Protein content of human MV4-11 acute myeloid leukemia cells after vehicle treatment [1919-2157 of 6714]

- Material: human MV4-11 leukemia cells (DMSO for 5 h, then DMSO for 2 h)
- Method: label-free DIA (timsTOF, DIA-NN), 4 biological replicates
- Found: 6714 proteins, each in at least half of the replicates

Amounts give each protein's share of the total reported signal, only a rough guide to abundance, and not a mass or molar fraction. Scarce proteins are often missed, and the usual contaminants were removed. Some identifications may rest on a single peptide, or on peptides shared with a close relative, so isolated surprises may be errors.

| Gene | Protein name | Amount (ppm) | Detected in |
| --- | --- | --- | --- |
| TMEM258 | Dolichyl-diphosphooligosaccharide--protein glycosyltransferase subunit TMEM258 | 83 | 4/4 |
| PSMF1 | Proteasome inhibitor PI31 subunit | 83 | 4/4 |
| GHDC | GH3 domain-containing protein | 83 | 4/4 |
| SNTB1 | Beta-1-syntrophin | 82 | 4/4 |
| THOC6 | THO complex subunit 6 | 82 | 4/4 |
| MEF2D | Myocyte-specific enhancer factor 2D | 82 | 4/4 |
| HSPA4L | Heat shock 70 kDa protein 4L | 82 | 4/4 |
| GPAA1 | GPI-anchor transamidase component GPAA1 | 82 | 4/4 |
| CZIB | CXXC motif containing zinc binding protein | 82 | 4/4 |
| NUDCD2 | NudC domain-containing protein 2 | 82 | 4/4 |
| SEC63 | Translocation protein SEC63 homolog | 82 | 4/4 |
| IQGAP2 | Ras GTPase-activating-like protein IQGAP2 | 82 | 4/4 |
| USP8 | Ubiquitin carboxyl-terminal hydrolase 8 | 82 | 4/4 |
| ACTN2 | Alpha-actinin-2 | 82 | 3/4 |
| ABCD3 | ATP-binding cassette sub-family D member 3 | 82 | 4/4 |
| CARHSP1 | Calcium-regulated heat-stable protein 1 | 82 | 4/4 |
| DUS3L | tRNA-dihydrouridine(47) synthase [NAD(P)(+)]-like | 82 | 4/4 |
| PTRHD1 | Putative peptidyl-tRNA hydrolase PTRHD1 | 82 | 4/4 |
| IRF2BP2 | Interferon regulatory factor 2-binding protein 2 | 82 | 4/4 |
| ATP6V0A1 | V-type proton ATPase 116 kDa subunit a 1 | 81 | 4/4 |
| SNX6 | Sorting nexin-6 | 81 | 4/4 |
| DDB2 | DNA damage-binding protein 2 | 81 | 4/4 |
| ATXN10 | Ataxin-10 | 81 | 4/4 |
| SIGMAR1 | Sigma non-opioid intracellular receptor 1 | 81 | 4/4 |
| ACOT8 | Acyl-coenzyme A thioesterase 8 | 81 | 4/4 |
| PLP2 | Proteolipid protein 2 | 81 | 4/4 |
| ZNF598 | E3 ubiquitin-protein ligase ZNF598 | 81 | 4/4 |
| CGGBP1 | CGG triplet repeat-binding protein 1 | 81 | 4/4 |
| NDUFB3 | NADH dehydrogenase [ubiquinone] 1 beta subcomplex subunit 3 | 81 | 4/4 |
| WASF2 | Actin-binding protein WASF2 | 81 | 4/4 |
| VRK3 | Serine/threonine-protein kinase VRK3 | 81 | 4/4 |
| VTA1 | Vacuolar protein sorting-associated protein VTA1 homolog | 81 | 4/4 |
| NUP98 | Nuclear pore complex protein Nup98-Nup96 | 81 | 4/4 |
| TIMM44 | Mitochondrial import inner membrane translocase subunit TIM44 | 81 | 4/4 |
| ARID3B | AT-rich interactive domain-containing protein 3B | 81 | 4/4 |
| PNKP | Bifunctional polynucleotide phosphatase/kinase | 81 | 4/4 |
| SCPEP1 | Retinoid-inducible serine carboxypeptidase | 81 | 4/4 |
| GOLGA7 | Golgin subfamily A member 7 | 81 | 4/4 |
| BCKDHA | 2-oxoisovalerate dehydrogenase subunit alpha, mitochondrial | 81 | 4/4 |
| RFC2 | Replication factor C subunit 2 | 80 | 4/4 |
| MRPL14 | Large ribosomal subunit protein uL14m | 80 | 4/4 |
| WDR5 | WD repeat-containing protein 5 | 80 | 4/4 |
| DOK2 | Docking protein 2 | 80 | 4/4 |
| IMP3 | U3 small nucleolar ribonucleoprotein protein IMP3 | 80 | 4/4 |
| RAE1 | mRNA export factor RAE1 | 80 | 4/4 |
| ADD2 | Beta-adducin | 80 | 4/4 |
| ARAF | Serine/threonine-protein kinase A-Raf | 80 | 4/4 |
| DOK3 | Docking protein 3 | 80 | 4/4 |
| PLXNB2 | Plexin-B2 | 80 | 4/4 |
| HIBCH | 3-hydroxyisobutyryl-CoA hydrolase, mitochondrial | 80 | 4/4 |
| COMMD2 | COMM domain-containing protein 2 | 80 | 4/4 |
| UGCG | Ceramide glucosyltransferase | 80 | 4/4 |
| CBFB | Core-binding factor subunit beta | 80 | 4/4 |
| LARP7 | La-related protein 7 | 80 | 4/4 |
| CARM1 | Histone-arginine methyltransferase CARM1 | 80 | 4/4 |
| NAMPT | Nicotinamide phosphoribosyltransferase | 80 | 4/4 |
| PFDN5 | Prefoldin subunit 5 | 80 | 4/4 |
| RBM22 | Pre-mRNA-splicing factor RBM22 | 80 | 4/4 |
| MARCKSL1 | MARCKS-related protein | 80 | 4/4 |
| LYAR | Cell growth-regulating nucleolar protein | 79 | 4/4 |
| GALM | Galactose mutarotase | 79 | 4/4 |
| GNA15 | Guanine nucleotide-binding protein subunit alpha-15 | 79 | 4/4 |
| SNX27 | Sorting nexin-27 | 79 | 4/4 |
| GNL3 | Guanine nucleotide-binding protein-like 3 | 79 | 4/4 |
| PBRM1 | Protein polybromo-1 | 79 | 4/4 |
| GYS1 | Glycogen [starch] synthase, muscle | 79 | 4/4 |
| UQCRB | Cytochrome b-c1 complex subunit 7 | 79 | 4/4 |
| STXBP3 | Syntaxin-binding protein 3 | 79 | 4/4 |
| TBC1D15 | TBC1 domain family member 15 | 79 | 4/4 |
| FAM98B | Protein FAM98B | 79 | 4/4 |
| GADD45GIP1 | Large ribosomal subunit protein mL64 | 79 | 4/4 |
| GABARAPL2 | Gamma-aminobutyric acid receptor-associated protein-like 2 | 79 | 4/4 |
| PPCS | Phosphopantothenate--cysteine ligase | 79 | 4/4 |
| ELMOD2 | ELMO domain-containing protein 2 | 79 | 4/4 |
| TK1 | Thymidine kinase, cytosolic | 79 | 4/4 |
| GALNT2 | Polypeptide N-acetylgalactosaminyltransferase 2 | 79 | 4/4 |
| ATP6V0A2 | V-type proton ATPase 116 kDa subunit a 2 | 79 | 4/4 |
| PMVK | Phosphomevalonate kinase | 79 | 4/4 |
| ZFR | Zinc finger RNA-binding protein | 79 | 4/4 |
| UBQLN2 | Ubiquilin-2 | 79 | 4/4 |
| ARL6IP5 | PRA1 family protein 3 | 79 | 4/4 |
| ACAA1 | 3-ketoacyl-CoA thiolase, peroxisomal | 78 | 4/4 |
| CHD1 | Chromodomain-helicase-DNA-binding protein 1 | 78 | 4/4 |
| ILDR1 | Immunoglobulin-like domain-containing receptor 1 | 78 | 4/4 |
| TK2 | Thymidine kinase 2, mitochondrial | 78 | 4/4 |
| OGT | UDP-N-acetylglucosamine--peptide N-acetylglucosaminyltransferase 110 kDa subunit | 78 | 4/4 |
| DAP3 | Small ribosomal subunit protein mS29 | 78 | 4/4 |
| EXOSC6 | Exosome complex component MTR3 | 78 | 4/4 |
| SLC25A22 | Mitochondrial glutamate carrier 1 | 78 | 4/4 |
| SMARCD2 | SWI/SNF-related matrix-associated actin-dependent regulator of chromatin subfamily D member 2 | 78 | 4/4 |
| FAM136A | Protein FAM136A | 78 | 4/4 |
| TNPO2 | Transportin-2 | 78 | 4/4 |
| NAA25 | N-alpha-acetyltransferase 25, NatB auxiliary subunit | 78 | 4/4 |
| RFT1 | Man(5)GlcNAc(2)-PP-dolichol translocation protein RFT1 | 78 | 4/4 |
| LRCH4 | Leucine-rich repeat and calponin homology domain-containing protein 4 | 78 | 4/4 |
| NUDT14 | Uridine diphosphate glucose pyrophosphatase NUDT14 | 78 | 4/4 |
| GBA1 | Lysosomal acid glucosylceramidase | 78 | 4/4 |
| GABARAP | Gamma-aminobutyric acid receptor-associated protein | 78 | 4/4 |
| RRP15 | RRP15-like protein | 78 | 4/4 |
| TMEM120A | Transmembrane protein 120A | 78 | 4/4 |
| COX7C | Cytochrome c oxidase subunit 7C, mitochondrial | 78 | 4/4 |
| COMMD8 | COMM domain-containing protein 8 | 77 | 4/4 |
| GLB1 | Beta-galactosidase | 77 | 4/4 |
| ARMC1 | Armadillo repeat-containing protein 1 | 77 | 4/4 |
| PPP1R12A | Protein phosphatase 1 regulatory subunit 12A | 77 | 4/4 |
| SRPRB | Signal recognition particle receptor subunit beta | 77 | 4/4 |
| ZNRD2 | Protein ZNRD2 | 77 | 4/4 |
| KIF2C | Kinesin-like protein KIF2C | 77 | 4/4 |
| DYNC1LI1 | Cytoplasmic dynein 1 light intermediate chain 1 | 77 | 4/4 |
| CHMP7 | Charged multivesicular body protein 7 | 77 | 4/4 |
| PRPF38A | Pre-mRNA-splicing factor 38A | 77 | 4/4 |
| SUPT5H | Transcription elongation factor SPT5 | 77 | 4/4 |
| NQO2 | Ribosyldihydronicotinamide dehydrogenase [quinone] | 77 | 4/4 |
| IL4I1 | L-amino-acid oxidase | 77 | 4/4 |
| PCCB | Propionyl-CoA carboxylase beta chain, mitochondrial | 77 | 4/4 |
| ATG7 | Ubiquitin-like modifier-activating enzyme ATG7 | 77 | 4/4 |
| METAP1 | Methionine aminopeptidase 1 | 77 | 4/4 |
| CARS2 | Probable cysteine--tRNA ligase, mitochondrial | 77 | 4/4 |
| PPP1R8 | Nuclear inhibitor of protein phosphatase 1 | 77 | 4/4 |
| MRPL53 | Large ribosomal subunit protein mL53 | 77 | 4/4 |
| VPS16 | Vacuolar protein sorting-associated protein 16 homolog | 77 | 4/4 |
| SUPT6H | Transcription elongation factor SPT6 | 77 | 4/4 |
| KYNU | Kynureninase | 77 | 4/4 |
| CCDC93 | Coiled-coil domain-containing protein 93 | 77 | 4/4 |
| PITRM1 | Presequence protease, mitochondrial | 77 | 4/4 |
| RMND1 | Required for meiotic nuclear division protein 1 homolog | 77 | 4/4 |
| NUP85 | Nuclear pore complex protein Nup85 | 77 | 4/4 |
| MRPL18 | Large ribosomal subunit protein uL18m | 77 | 4/4 |
| DIS3 | Exosome complex exonuclease RRP44 | 77 | 4/4 |
| CHORDC1 | Cysteine and histidine-rich domain-containing protein 1 | 77 | 4/4 |
| DNAJB11 | DnaJ homolog subfamily B member 11 | 77 | 4/4 |
| POLE3 | DNA polymerase epsilon subunit 3 | 76 | 4/4 |
| SERPINB1 | Leukocyte elastase inhibitor | 76 | 4/4 |
| GNE | Bifunctional UDP-N-acetylglucosamine 2-epimerase/N-acetylmannosamine kinase | 76 | 4/4 |
| ATP2B4 | Plasma membrane calcium-transporting ATPase 4 | 76 | 4/4 |
| LUC7L3 | Luc7-like protein 3 | 76 | 4/4 |
| PGGT1B | Geranylgeranyl transferase type-1 subunit beta | 76 | 4/4 |
| UBFD1 | Ubiquitin domain-containing protein UBFD1 | 76 | 4/4 |
| EPHX1 | Epoxide hydrolase 1 | 76 | 4/4 |
| ALAD | Delta-aminolevulinic acid dehydratase | 76 | 4/4 |
| TMT1B | Thiol S-methyltransferase TMT1B | 76 | 4/4 |
| ACADSB | Short/branched chain specific acyl-CoA dehydrogenase, mitochondrial | 76 | 4/4 |
| IFT27 | Intraflagellar transport protein 27 homolog | 76 | 4/4 |
| STX12 | Syntaxin-12 | 76 | 4/4 |
| CWC15 | Spliceosome-associated protein CWC15 homolog | 76 | 4/4 |
| CPQ | Carboxypeptidase Q | 76 | 4/4 |
| RASAL3 | RAS protein activator like-3 | 76 | 4/4 |
| RUFY1 | RUN and FYVE domain-containing protein 1 | 76 | 4/4 |
| TRIM22 | E3 ubiquitin-protein ligase TRIM22 | 76 | 4/4 |
| PRPF3 | U4/U6 small nuclear ribonucleoprotein Prp3 | 76 | 4/4 |
| PLOD3 | Multifunctional procollagen lysine hydroxylase and glycosyltransferase LH3 | 76 | 4/4 |
| PDS5B | Sister chromatid cohesion protein PDS5 homolog B | 76 | 4/4 |
| DECR2 | Peroxisomal 2,4-dienoyl-CoA reductase [(3E)-enoyl-CoA-producing] | 76 | 4/4 |
| GSPT2 | Eukaryotic peptide chain release factor GTP-binding subunit ERF3B | 76 | 4/4 |
| NUP43 | Nucleoporin Nup43 | 76 | 4/4 |
| ACOX1 | Peroxisomal acyl-coenzyme A oxidase 1 | 76 | 4/4 |
| PPIL1 | Peptidyl-prolyl cis-trans isomerase-like 1 | 76 | 4/4 |
| AMPD2 | AMP deaminase 2 | 76 | 4/4 |
| LPCAT3 | Lysophospholipid acyltransferase 5 | 76 | 4/4 |
| GPR108 | Protein GPR108 | 76 | 4/4 |
| NRM | Nurim | 75 | 4/4 |
| STAT5B | Signal transducer and activator of transcription 5B | 75 | 4/4 |
| FTSJ3 | pre-rRNA 2'-O-ribose RNA methyltransferase FTSJ3 | 75 | 4/4 |
| CSNK2A2 | Casein kinase II subunit alpha' | 75 | 4/4 |
| UTP4 | U3 small nucleolar RNA-associated protein 4 homolog | 75 | 4/4 |
| CUL2 | Cullin-2 | 75 | 4/4 |
| ATP6V0D1 | V-type proton ATPase subunit d 1 | 75 | 4/4 |
| MRPL16 | Large ribosomal subunit protein uL16m | 75 | 4/4 |
| COPS4 | COP9 signalosome complex subunit 4 | 75 | 4/4 |
| COA3 | Cytochrome c oxidase assembly factor 3 homolog, mitochondrial | 75 | 4/4 |
| WDR11 | WD repeat-containing protein 11 | 75 | 4/4 |
| TMX2 | Thioredoxin-related transmembrane protein 2 | 75 | 4/4 |
| LGALS8 | Galectin-8 | 75 | 4/4 |
| DRG2 | Developmentally-regulated GTP-binding protein 2 | 75 | 4/4 |
| MRPL43 | Large ribosomal subunit protein mL43 | 75 | 4/4 |
| COPS5 | COP9 signalosome complex subunit 5 | 75 | 4/4 |
| NUP160 | Nuclear pore complex protein Nup160 | 75 | 4/4 |
| CNIH4 | Protein cornichon homolog 4 | 75 | 4/4 |
| BTAF1 | TATA-binding protein-associated factor 172 | 75 | 4/4 |
| PTPN7 | Tyrosine-protein phosphatase non-receptor type 7 | 75 | 4/4 |
| CKAP5 | Cytoskeleton-associated protein 5 | 75 | 4/4 |
| SLC7A5 | Large neutral amino acids transporter small subunit 1 | 75 | 4/4 |
| TBL3 | Transducin beta-like protein 3 | 75 | 4/4 |
| DPM3 | Dolichol-phosphate mannosyltransferase subunit 3 | 75 | 4/4 |
| TSPAN3 | Tetraspanin-3 | 75 | 4/4 |
| VMP1 | Vacuole membrane protein 1 | 75 | 4/4 |
| GLA | Alpha-galactosidase A | 74 | 4/4 |
| TSG101 | Tumor susceptibility gene 101 protein | 74 | 4/4 |
| TXNIP | Thioredoxin-interacting protein | 74 | 4/4 |
| POLR2F | DNA-directed RNA polymerases I, II, and III subunit RPABC2 | 74 | 4/4 |
| GMDS | GDP-mannose 4,6 dehydratase | 74 | 4/4 |
| YY1 | Transcriptional repressor protein YY1 | 74 | 4/4 |
| SMARCB1 | SWI/SNF-related matrix-associated actin-dependent regulator of chromatin subfamily B member 1 | 74 | 4/4 |
| MTOR | Serine/threonine-protein kinase mTOR | 74 | 4/4 |
| MRPL3 | Large ribosomal subunit protein uL3m | 74 | 4/4 |
| SMIM20 | Small integral membrane protein 20 | 74 | 4/4 |
| MRPS22 | Small ribosomal subunit protein mS22 | 74 | 4/4 |
| ISOC2 | Isochorismatase domain-containing protein 2 | 74 | 4/4 |
| FES | Tyrosine-protein kinase Fes/Fps | 74 | 4/4 |
| ARHGEF12 | Rho guanine nucleotide exchange factor 12 | 74 | 4/4 |
| PEF1 | Peflin | 74 | 4/4 |
| CLCN7 | H(+)/Cl(-) exchange transporter 7 | 74 | 4/4 |
| RPF2 | Ribosome production factor 2 homolog | 73 | 4/4 |
| GNPNAT1 | Glucosamine 6-phosphate N-acetyltransferase | 73 | 4/4 |
| GNL1 | Guanine nucleotide-binding protein-like 1 | 73 | 4/4 |
| GNAS | Guanine nucleotide-binding protein G(s) subunit alpha isoforms short | 73 | 4/4 |
| MT-ND1 | NADH-ubiquinone oxidoreductase chain 1 | 73 | 4/4 |
| OSBPL5 | Oxysterol-binding protein-related protein 5 | 73 | 4/4 |
| CEBPZ | CCAAT/enhancer-binding protein zeta | 73 | 4/4 |
| UBE2Q1 | Ubiquitin-conjugating enzyme E2 Q1 | 73 | 4/4 |
| MYCBP | c-Myc-binding protein | 73 | 4/4 |
| LPXN | Leupaxin | 73 | 4/4 |
| PPP4R3A | Serine/threonine-protein phosphatase 4 regulatory subunit 3A | 73 | 4/4 |
| CC2D1A | Coiled-coil and C2 domain-containing protein 1A | 73 | 4/4 |
| RPA2 | Replication protein A 32 kDa subunit | 73 | 4/4 |
| DDX50 | ATP-dependent RNA helicase DDX50 | 73 | 4/4 |
| ZNF516 | Zinc finger protein 516 | 73 | 4/4 |
| LRRC57 | Leucine-rich repeat-containing protein 57 | 73 | 4/4 |
| MVP | Major vault protein | 73 | 4/4 |
| CDK5 | Cyclin-dependent kinase 5 | 73 | 4/4 |
| RP2 | Protein XRP2 | 73 | 4/4 |
| PTPN2 | Tyrosine-protein phosphatase non-receptor type 2 | 73 | 4/4 |
| PLOD1 | Procollagen-lysine,2-oxoglutarate 5-dioxygenase 1 | 73 | 4/4 |
| BTK | Tyrosine-protein kinase BTK | 73 | 4/4 |
| EIF2B4 | Translation initiation factor eIF2B subunit delta | 73 | 4/4 |
| KDM3B | Lysine-specific demethylase 3B | 73 | 4/4 |
| NUCKS1 | Nuclear ubiquitous casein and cyclin-dependent kinase substrate 1 | 73 | 4/4 |
| EPS15 | Epidermal growth factor receptor substrate 15 | 72 | 4/4 |
| MTMR11 | Myotubularin-related protein 11 | 72 | 4/4 |
| PPIF | Peptidyl-prolyl cis-trans isomerase F, mitochondrial | 72 | 4/4 |
| POLR1E | DNA-directed RNA polymerase I subunit RPA49 | 72 | 4/4 |
| FAF2 | FAS-associated factor 2 | 72 | 4/4 |
| CUL3 | Cullin-3 | 72 | 4/4 |
| TBCE | Tubulin-specific chaperone E | 72 | 4/4 |
| VCPIP1 | Deubiquitinating protein VCPIP1 | 72 | 4/4 |
| SEC16A | Protein transport protein Sec16A | 72 | 4/4 |
| REV3L | DNA polymerase zeta catalytic subunit | 72 | 4/4 |
| PICALM | Phosphatidylinositol-binding clathrin assembly protein | 72 | 4/4 |
| UQCC1 | Ubiquinol-cytochrome c reductase complex assembly factor 1 | 72 | 4/4 |